**Xenopus tropicalis ATP-binding cassette sub-family F member 1 (abcf1) [A0A8J0QVA8]**

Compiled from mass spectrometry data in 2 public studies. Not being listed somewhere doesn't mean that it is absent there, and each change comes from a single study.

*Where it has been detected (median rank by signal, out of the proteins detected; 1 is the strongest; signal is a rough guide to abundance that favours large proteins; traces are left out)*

- back skin  rank 660 of 2100 (1 study)
- embryo  rank 710 of 1900 (1 study)
- toe tip with claw  rank 1200 of 2100 (1 study)

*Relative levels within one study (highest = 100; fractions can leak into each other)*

- back skin 100, toe tip with claw 36, toe tip 12

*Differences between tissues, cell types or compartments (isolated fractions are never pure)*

- Xenopus tropicalis; clawless outer toe tips vs back skin: 8.5-fold lower (n=3)
- Xenopus tropicalis; clawed inner toe tips vs back skin: 2.8-fold lower (n=3)